== Mus musculus Vitamin K epoxide reductase complex subunit 1 (Vkorc1) ==

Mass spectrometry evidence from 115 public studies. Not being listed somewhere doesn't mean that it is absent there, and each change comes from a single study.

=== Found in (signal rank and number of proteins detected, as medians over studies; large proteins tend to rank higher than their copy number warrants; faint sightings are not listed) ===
- pancreatic islets  rank 380 of 5500 (3 studies, 260 to 1500)
- thoracic aorta  rank 730 of 7900 (1 study)
- spinal cord stem cell cultures  rank 760 of 7700 (1 study)
- MIN6 cells  rank 810 of 8300 (1 study)
- hepatocytes  rank 800 of 6600 (3 studies, 770 to 4800)
- prostate  rank 580 of 3100 (2 studies, 520 to 650)
- full-grown oocytes  rank 700 of 3400 (1 study)
- GT1-7 cells  rank 860 of 4200 (1 study)
- intestinal epithelial cells  rank 1300 of 7300 (1 study)
- liver  rank 1300 of 5700 (34 studies, middle half 930 to 2400)
- pancreas  rank 1400 of 5300 (2 studies, 1200 to 1600)
- 2-cell embryo  rank 930 of 2200 (1 study)
- circle of Willis  rank 1300 of 4000 (1 study)
- 1-cell embryo  rank 1100 of 2500 (1 study)
- gonadal white adipocytes  rank 1900 of 7600 (1 study)
- skeletal muscle  rank 1700 of 6500 (3 studies, 1600 to 1800)
- cancer-associated fibroblasts  rank 1600 of 5500 (1 study)
- subcutaneous white adipose tissue  rank 1900 of 6900 (2 studies, 1800 to 2100)
- superior mesenteric artery  rank 1100 of 2400 (1 study)
- skin  rank 1700 of 5500 (2 studies, 1600 to 1800)
- epididymal white adipose tissue  rank 2100 of 6700 (2 studies, 1700 to 2500)
- bone marrow-derived macrophages  rank 2100 of 6300 (4 studies, 1500 to 4200)
- lung  rank 2200 of 6600 (5 studies, 910 to 4200)
- sperm  rank 1400 of 2700 (1 study)
- C2C12 myotubes  rank 2100 of 5400 (2 studies)
- lymph node fibroblastic reticular cells  rank 1500 of 2800 (1 study)
- spleen  rank 2500 of 7500 (3 studies, 1700 to 2600)
- cortical GFP-negative cells  rank 2100 of 4700 (1 study)
- blastocyst  rank 2000 of 4200 (1 study)
- primary myoblasts  rank 2500 of 6000 (1 study)
- nucleus pulposus  rank 2200 of 4300 (1 study)
- CD4+ T cells  rank 3000 of 7200 (4 studies, 2000 to 4500)
- dorsal root ganglion  rank 3300 of 7900 (3 studies, 2800 to 3500)
- naive CD4+ T cells  rank 2500 of 4200 (2 studies, 2400 to 2500)
- AML12 cells  rank 2500 of 4100 (1 study)
- blood basophils  rank 2400 of 3700 (1 study)
- embryonic fibroblasts  rank 3500 of 6900 (7 studies, 980 to 4500)
- testis  rank 4400 of 9500 (2 studies, 1700 to 7100)
- striatum  rank 3600 of 6100 (2 studies, 3200 to 3900)
- hippocampus  rank 3900 of 7300 (3 studies, 3200 to 5200)
- activated CD4+ T cells  rank 3300 of 4800 (1 study)
- hypothalamus  rank 4000 of 6700 (2 studies, 3000 to 5000)
- sciatic nerve  rank 3700 of 5800 (2 studies, 2700 to 4700)
- hippocampal neurons  rank 4800 of 8000 (1 study)

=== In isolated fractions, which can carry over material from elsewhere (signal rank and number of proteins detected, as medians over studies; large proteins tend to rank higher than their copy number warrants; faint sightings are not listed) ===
- pancreas, peptide fraction (molecular weight cut-off filtrate)  rank 16 of 510 (1 study)
- liver, membranes  rank 200 of 1600 (1 study)
- bone marrow, membranes  rank 1000 of 8500 (1 study)
- brain, extracellular vesicles  rank 880 of 3700 (1 study)
- GT1-7 cells, light organelle pellet  rank 940 of 3500 (1 study)

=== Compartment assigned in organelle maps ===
- endoplasmic reticulum and golgi apparatus  E14TG2a cells

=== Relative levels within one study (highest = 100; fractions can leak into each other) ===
- late 2-cell embryo 100, 4-cell embryo 81, MII oocytes 80, late 1-cell embryo 69, down to blastocyst 15
- liver 100, kidney 31, brain 17
- dorsal root ganglion 100, dorsal spinal cord 39, sciatic nerve 37
- cerebellum 100, striatum 71, tectum 71, frontal cortex 67, down to septum 47
- fractions of 4T1 cells: 2800 g pellet 100, motile vesicles 75, blebbisomes 71, large extracellular vesicles 29, down to small extracellular vesicles 10

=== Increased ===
- membrane fraction of bone marrow cells from INR leukemic mice co-cultured with bone marrow endothelial cells | Compound 27 Elovl1 inhibitor (7 days) vs vehicle | 2.5-fold (n=3)
- primary CD4+ T cells from mice transduced with an empty vector | CD3/CD28 activation for 48 h vs non-stimulated, empty vector | 1.8-fold (n=4)
- mouse embryonic fibroblasts and early iPSC colonies during reprogramming with Yamanaka factors | CYLD-deficient vs wild-type, day 3 of reprogramming | 1.8-fold (n=3)
- mouse embryonic fibroblasts and early iPSC colonies during reprogramming with Yamanaka factors | CYLD-deficient vs wild-type, day 4 of reprogramming | 1.8-fold (n=3)
- mouse EPP2 pancreatic cancer cells with doxycycline-induced Cas9 | 50 nM rapamycin (40 h) vs DMSO in Ctu1 knockout cells | 1.6-fold (n=5)
- cytoplasmic fraction of livers from 3-month-old C57BL/6 mice | hepatocyte-specific Atg7 knockout vs control | 1.9-fold
- quiescent primary lung fibroblasts from mice, grown to confluence in culture | 450 mOsm/l medium vs 350 mOsm/l control, both at 37 °C | 1.5-fold (n=2)
- oocytes isolated from mouse ovaries | postnatal day 15 vs day 10 | 1.8-fold (n=6)

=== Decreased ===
- primary B cells from mouse lymph nodes | activated vs naive | 6.5-fold (n=3)
- B cells purified from lymph nodes of adult C57BL/6 mice | anti-CD40 + IL-4 (40 h) vs naive | 2.8-fold (n=3)
- B cells purified from lymph nodes of adult C57BL/6 mice | anti-IgM (40 h) vs naive | 2.4-fold (n=3)
- B cells purified from lymph nodes of adult C57BL/6 mice | anti-IgM + anti-CD40 (40 h) vs naive | 2.7-fold (n=3)
- B cells purified from lymph nodes of adult C57BL/6 mice | anti-IgM + anti-CD40 + IL-4 (40 h) vs naive | 3.5-fold (n=3)
- B cells purified from lymph nodes of adult C57BL/6 mice | anti-IgM + IL-4 (40 h) vs naive | 3.9-fold (n=3)
- blastocysts from C57BL/6J female x PWK/PhJ male mice, cultured in vitro from 8-cell embryos vs full-grown oocytes of C57BL/6J female mice | blastocyst vs full-grown oocyte | 4.9-fold (n=2)
- CD8+ T cells from wild-type mice | CD3/CD28 stimulation for 48 h vs not stimulated, Foxk1 knockout | 3.5-fold (n=4)
- decellularized extracellular matrix of colon from mice | DSS colitis day 10 vs healthy | 2.2-fold (n=5)
- liver of male C57BL/6 mice | CCl4 vs olive oil control | 1.4-fold (n=3)
- liver of C57BL/6J mice | 4 weeks vs 1 week of age | 1.7-fold (n=10)
- primary hepatocytes isolated from liver of adult male C57BL/6NTac mice and 2D-cultured vs liver of adult male C57BL/6NTac mice | 24 h 2D culture of primary hepatocytes vs whole liver | 1.6-fold (n=8)
- superior mesenteric artery of 14-week-old mice | smooth muscle-specific LRP1 knockout vs wild type | quantified only in wild type (n=4)

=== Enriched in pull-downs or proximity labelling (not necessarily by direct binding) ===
- streptavidin pull-downs of biotinylated proteins from isolated cortical blood vessels of adult mice with astrocyte-specific AAV expression | astrocyte TurboID endfoot pull-down vs tdTomato control pull-down, both PBS-injected | quantified only in TurboID PBS (n=3)

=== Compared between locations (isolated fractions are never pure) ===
- extracellular vesicles from mouse 4T1 breast cancer cells | MoVes vs small EVs | 8.2-fold higher (n=3)
- extracellular vesicles from mouse 4T1 breast cancer cells | MoVes vs large EVs | 2.2-fold higher (n=3)
- Mus musculus | brain capillary fraction vs whole brain lysate | 2.9-fold higher (n=4)
- Mus musculus | dorsal spinal cord vs dorsal root ganglia | 2.5-fold lower (n=6)
- Mus musculus nuclear extract | kidney vs liver, ZT4 | 8-fold lower (n=3)
- Mus musculus nuclear extract | kidney vs liver, ZT7 | 7.4-fold lower (n=3)
- Mus musculus | liver vs brain | 5.9-fold higher (n=2)
- Mus musculus nuclear extract | lung vs liver, ZT7 | 3.4-fold lower (n=3)
- Mus musculus nuclear extract | lung vs liver, ZT10 | 4.1-fold lower (n=3)